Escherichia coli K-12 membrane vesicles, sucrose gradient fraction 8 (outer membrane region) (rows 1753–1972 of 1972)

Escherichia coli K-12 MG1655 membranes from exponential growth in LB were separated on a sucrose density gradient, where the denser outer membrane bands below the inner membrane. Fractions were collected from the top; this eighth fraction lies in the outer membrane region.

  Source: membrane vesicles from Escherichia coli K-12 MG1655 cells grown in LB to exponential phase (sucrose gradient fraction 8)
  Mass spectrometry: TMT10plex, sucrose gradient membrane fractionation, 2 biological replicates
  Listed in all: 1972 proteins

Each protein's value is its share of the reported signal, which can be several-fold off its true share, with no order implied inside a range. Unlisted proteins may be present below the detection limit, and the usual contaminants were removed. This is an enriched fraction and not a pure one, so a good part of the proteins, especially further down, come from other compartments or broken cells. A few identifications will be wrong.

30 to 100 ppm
{"gene": "appC", "usual_location": "cell inner membrane"}
{"gene": "ccmA", "usual_location": "cell inner membrane"}
{"gene": "dcm", "usual_location": ""}
{"gene": "decR", "usual_location": ""}
{"gene": "feoA", "usual_location": "cytoplasm"}
{"gene": "gmk", "usual_location": "cytoplasm"}
{"gene": "kefG", "usual_location": "cell inner membrane"}
{"gene": "malI", "usual_location": ""}
{"gene": "mdfA", "usual_location": "cell inner membrane"}
{"gene": "metF", "usual_location": ""}
{"gene": "napG", "usual_location": "periplasm"}
{"gene": "nnr", "usual_location": ""}
{"gene": "osmC", "usual_location": "cytoplasm"}
{"gene": "pnuC", "usual_location": "cell inner membrane"}
{"gene": "potD", "usual_location": "periplasm"}
{"gene": "rsxA", "usual_location": "cell inner membrane"}
{"gene": "thiM", "usual_location": ""}
{"gene": "yafJ", "usual_location": ""}
{"gene": "yehS", "usual_location": ""}
{"gene": "yehX", "usual_location": ""}
{"gene": "yghU", "usual_location": ""}

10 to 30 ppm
{"gene": "acrE", "usual_location": "cell inner membrane"}
{"gene": "alaE", "usual_location": "cell inner membrane"}
{"gene": "anmK", "usual_location": ""}
{"gene": "apaG", "usual_location": ""}
{"gene": "aphA", "usual_location": "periplasm"}
{"gene": "araE", "usual_location": "cell inner membrane"}
{"gene": "araJ", "usual_location": "cell inner membrane"}
{"gene": "argE", "usual_location": "cytoplasm"}
{"gene": "argI", "usual_location": "cytoplasm"}
{"gene": "arnC", "usual_location": "cell inner membrane"}
{"gene": "arsB", "usual_location": "cell inner membrane"}
{"gene": "asd", "usual_location": ""}
{"gene": "azoR", "usual_location": ""}
{"gene": "bcsA", "usual_location": "cell inner membrane"}
{"gene": "bglA", "usual_location": ""}
{"gene": "bioH", "usual_location": "cytoplasm"}
{"gene": "cheA", "usual_location": "cytoplasm"}
{"gene": "chiP", "usual_location": "cell outer membrane"}
{"gene": "cho", "usual_location": ""}
{"gene": "cpdB", "usual_location": "periplasm"}
{"gene": "cusA", "usual_location": "cell inner membrane"}
{"gene": "cysU", "usual_location": "cell inner membrane"}
{"gene": "cysW", "usual_location": "cell inner membrane"}
{"gene": "dacD", "usual_location": "cell inner membrane"}
{"gene": "deoR", "usual_location": ""}
{"gene": "dgcT", "usual_location": "cell inner membrane"}
{"gene": "dgt", "usual_location": ""}
{"gene": "dhaR", "usual_location": ""}
{"gene": "dmlA", "usual_location": "cytoplasm"}
{"gene": "dosC", "usual_location": ""}
{"gene": "edd", "usual_location": ""}
{"gene": "entS", "usual_location": "cell inner membrane"}
{"gene": "eptA", "usual_location": "cell inner membrane"}
{"gene": "exoX", "usual_location": ""}
{"gene": "fepD", "usual_location": "cell inner membrane"}
{"gene": "fimC", "usual_location": "periplasm"}
{"gene": "fldA", "usual_location": ""}
{"gene": "folX", "usual_location": ""}
{"gene": "ftnB", "usual_location": "cytoplasm"}
{"gene": "ftsB", "usual_location": "cell inner membrane"}
{"gene": "galR", "usual_location": ""}
{"gene": "galS", "usual_location": ""}
{"gene": "ghrA", "usual_location": "cytoplasm"}
{"gene": "glaH", "usual_location": ""}
{"gene": "glcB", "usual_location": "cytoplasm"}
{"gene": "glnE", "usual_location": ""}
{"gene": "gloC", "usual_location": ""}
{"gene": "gppA", "usual_location": ""}
{"gene": "gpsA", "usual_location": "cytoplasm"}
{"gene": "greB", "usual_location": ""}
{"gene": "gudP", "usual_location": "cell inner membrane"}
{"gene": "hha", "usual_location": ""}
{"gene": "hipA", "usual_location": ""}
{"gene": "hisH", "usual_location": "cytoplasm"}
{"gene": "hybE", "usual_location": ""}
{"gene": "iclR", "usual_location": ""}
{"gene": "ilvD", "usual_location": ""}
{"gene": "insG", "usual_location": ""}
{"gene": "intF", "usual_location": ""}
{"gene": "katE", "usual_location": "cytoplasm"}
{"gene": "kdsD", "usual_location": ""}
{"gene": "kefF", "usual_location": "cell inner membrane"}
{"gene": "letA", "usual_location": "cell inner membrane"}
{"gene": "leuE", "usual_location": "cell inner membrane"}
{"gene": "lpxP", "usual_location": "cell inner membrane"}
{"gene": "lspA", "usual_location": "cell inner membrane"}
{"gene": "lsrD", "usual_location": "cell inner membrane"}
{"gene": "mak", "usual_location": ""}
{"gene": "marC", "usual_location": "cell inner membrane"}
{"gene": "mazG", "usual_location": ""}
{"gene": "mdoD", "usual_location": "periplasm"}
{"gene": "metR", "usual_location": "cytoplasm"}
{"gene": "mltF", "usual_location": "cell outer membrane"}
{"gene": "modE", "usual_location": "cytoplasm"}
{"gene": "msrQ", "usual_location": "cell inner membrane"}
{"gene": "mutY", "usual_location": ""}
{"gene": "nfsB", "usual_location": ""}
{"gene": "nhaR", "usual_location": "cytoplasm"}
{"gene": "nudB", "usual_location": ""}
{"gene": "nudC", "usual_location": ""}
{"gene": "nudK", "usual_location": ""}
{"gene": "nudL", "usual_location": ""}
{"gene": "ogt", "usual_location": "cytoplasm"}
{"gene": "pdeL", "usual_location": ""}
{"gene": "pepP", "usual_location": "cytoplasm"}
{"gene": "pgaB", "usual_location": "cell outer membrane"}
{"gene": "pgrR", "usual_location": ""}
{"gene": "potG", "usual_location": "cell inner membrane"}
{"gene": "psuT", "usual_location": "cell inner membrane"}
{"gene": "puuA", "usual_location": ""}
{"gene": "pxpC", "usual_location": ""}
{"gene": "qseB", "usual_location": "cytoplasm"}
{"gene": "rarD", "usual_location": "cell inner membrane"}
{"gene": "rdsA", "usual_location": ""}
{"gene": "relE", "usual_location": ""}
{"gene": "ribC", "usual_location": ""}
{"gene": "rimL", "usual_location": "cytoplasm"}
{"gene": "rlmA", "usual_location": ""}
{"gene": "rnhA", "usual_location": "cytoplasm"}
{"gene": "rpiR", "usual_location": ""}
{"gene": "rpoH", "usual_location": "cytoplasm"}
{"gene": "rseA", "usual_location": "cell inner membrane"}
{"gene": "rsxD", "usual_location": "cell inner membrane"}
{"gene": "selU", "usual_location": ""}
{"gene": "sgcC", "usual_location": "cell inner membrane"}
{"gene": "sieB", "usual_location": "cell inner membrane"}
{"gene": "srlR", "usual_location": ""}
{"gene": "sufD", "usual_location": ""}
{"gene": "syd", "usual_location": "cell inner membrane"}
{"gene": "talA", "usual_location": "cytoplasm"}
{"gene": "tatC", "usual_location": "cell inner membrane"}
{"gene": "tdk", "usual_location": "cytoplasm"}
{"gene": "tehA", "usual_location": "cell inner membrane"}
{"gene": "thiP", "usual_location": "cell inner membrane"}
{"gene": "torS", "usual_location": "cell inner membrane"}
{"gene": "trkG", "usual_location": "cell inner membrane"}
{"gene": "trpC", "usual_location": ""}
{"gene": "tsuA", "usual_location": "cell inner membrane"}
{"gene": "ulaD", "usual_location": ""}
{"gene": "wecH", "usual_location": "cell inner membrane"}
{"gene": "xerD", "usual_location": "cytoplasm"}
{"gene": "xthA", "usual_location": ""}
{"gene": "xylH", "usual_location": "cell inner membrane"}
{"gene": "xylR", "usual_location": ""}
{"gene": "yaaA", "usual_location": "cytoplasm"}
{"gene": "yaaJ", "usual_location": "cell inner membrane"}
{"gene": "yafP", "usual_location": ""}
{"gene": "yafS", "usual_location": ""}
{"gene": "yagG", "usual_location": "cell inner membrane"}
{"gene": "yaiI", "usual_location": ""}
{"gene": "ybaE", "usual_location": ""}
{"gene": "ybeL", "usual_location": ""}
{"gene": "ybhL", "usual_location": "cell inner membrane"}
{"gene": "ybhM", "usual_location": "cell membrane"}
{"gene": "ybiB", "usual_location": ""}
{"gene": "ybjN", "usual_location": ""}
{"gene": "ycaR", "usual_location": ""}
{"gene": "ycbX", "usual_location": ""}
{"gene": "ycgB", "usual_location": ""}
{"gene": "yddA", "usual_location": "cell inner membrane"}
{"gene": "ydeE", "usual_location": "cell inner membrane"}
{"gene": "yecR", "usual_location": ""}
{"gene": "yeeR", "usual_location": "cell inner membrane"}
{"gene": "yegS", "usual_location": "cytoplasm"}
{"gene": "yehY", "usual_location": "cell inner membrane"}
{"gene": "yeiQ", "usual_location": ""}
{"gene": "yfgG", "usual_location": "cell inner membrane"}
{"gene": "yfiC", "usual_location": "cytoplasm"}
{"gene": "yfiL", "usual_location": ""}
{"gene": "ygcG", "usual_location": "cell membrane"}
{"gene": "ygcN", "usual_location": ""}
{"gene": "ygfA", "usual_location": ""}
{"gene": "ygiW", "usual_location": "periplasm"}
{"gene": "ygjV", "usual_location": "cell inner membrane"}
{"gene": "yhbE", "usual_location": "cell inner membrane"}
{"gene": "yibT", "usual_location": ""}
{"gene": "yidD", "usual_location": "cell inner membrane"}
{"gene": "yihG", "usual_location": "cell inner membrane"}
{"gene": "yihN", "usual_location": "cell inner membrane"}
{"gene": "yiiG", "usual_location": ""}
{"gene": "yjeH", "usual_location": "cell inner membrane"}
{"gene": "yjiR", "usual_location": ""}
{"gene": "yjjP", "usual_location": "cell inner membrane"}
{"gene": "yjjW", "usual_location": ""}
{"gene": "yneE", "usual_location": "cell membrane"}
{"gene": "ynfM", "usual_location": "cell inner membrane"}
{"gene": "ynjD", "usual_location": ""}
{"gene": "ynjF", "usual_location": "cell inner membrane"}
{"gene": "yoaA", "usual_location": ""}
{"gene": "ypeA", "usual_location": ""}
{"gene": "ypfN", "usual_location": "cell membrane"}
{"gene": "yqeC", "usual_location": ""}
{"gene": "yqeJ", "usual_location": "membrane"}
{"gene": "yqjF", "usual_location": "cell inner membrane"}

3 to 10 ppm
{"gene": "casC", "usual_location": ""}
{"gene": "dusC", "usual_location": ""}
{"gene": "fdhF", "usual_location": ""}
{"gene": "fhlA", "usual_location": ""}
{"gene": "mdtG", "usual_location": "cell inner membrane"}
{"gene": "mdtL", "usual_location": "cell inner membrane"}
{"gene": "melB", "usual_location": "cell inner membrane"}
{"gene": "mmuP", "usual_location": "cell inner membrane"}
{"gene": "motB", "usual_location": "cell inner membrane"}
{"gene": "msrA", "usual_location": ""}
{"gene": "nimT", "usual_location": "cell inner membrane"}
{"gene": "nrfD", "usual_location": "cell inner membrane"}
{"gene": "pitB", "usual_location": "cell inner membrane"}
{"gene": "ppiA", "usual_location": "periplasm"}
{"gene": "purF", "usual_location": ""}
{"gene": "puuP", "usual_location": "cell inner membrane"}
{"gene": "recB", "usual_location": ""}
{"gene": "scpB", "usual_location": ""}
{"gene": "setB", "usual_location": "cell inner membrane"}
{"gene": "ybaB", "usual_location": "cytoplasm and nucleoid"}
{"gene": "ydhV", "usual_location": ""}
{"gene": "yecM", "usual_location": ""}
{"gene": "yhhS", "usual_location": "cell inner membrane"}
{"gene": "yjeJ", "usual_location": ""}
{"gene": "ynjI", "usual_location": "cell inner membrane"}